# Myo16 (Unconventional myosin-XVI), Mus musculus [Q5DU14]

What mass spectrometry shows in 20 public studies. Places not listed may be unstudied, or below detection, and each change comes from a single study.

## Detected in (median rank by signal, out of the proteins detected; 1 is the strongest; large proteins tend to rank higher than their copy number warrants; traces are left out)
cortical neurons (Mus musculus with West Nile virus)	rank 2800 of 4800 (1 study)
cerebral cortex	rank 3300 of 6300 (3 studies, 1600 to 3700)
hippocampal neurons	rank 3800 of 8000 (1 study)
cortical GFP-negative cells	rank 3000 of 4700 (1 study)
cortical neurons	rank 3400 of 5500 (6 studies, 1300 to 4400)
spinal cord stem cell cultures	rank 3300 of 4900 (1 study)
femur	rank 4000 of 6200 (1 study)
primary neurons	rank 4900 of 9200 (1 study)
hippocampus	rank 4100 of 6300 (2 studies, 2700 to 5400)

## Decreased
brain of C57BL/6J mice; 4 weeks vs 1 week of age: 2.6× (n=9)
gastrocnemius muscle of adult male mice; muscle-specific Taz knockout vs wild type, both on high-fat control diet: 2× (n=5)
gastrocnemius muscle of adult male mice; muscle-specific Taz knockout vs wild type, both on high-fat diet with fish oil: 1.5× (n=4)

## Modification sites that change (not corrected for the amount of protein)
S1699 phosphorylation (Q5DU14): cultured hippocampal neurons from mouse embryos (DIV21); high KCl (56 mM, 5 min) vs low KCl (5.6 mM, 5 min): 1.8× lower (n=4)
S1906 phosphorylation (Q5DU14): cortex of 4-6 week-old mice; TrkC D240A;D242A knock-in vs wild type: 1.3× higher (n=4)